## Danio rerio llph – Protein LLP homolog

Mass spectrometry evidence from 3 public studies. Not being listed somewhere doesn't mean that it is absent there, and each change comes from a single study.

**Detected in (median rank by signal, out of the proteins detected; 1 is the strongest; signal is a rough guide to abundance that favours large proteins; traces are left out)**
• embryo: rank 2700 of 7700 (1 study)
• liver: rank 3500 of 5200 (1 study)
• PAC2 cells: rank 4100 of 6400 (1 study)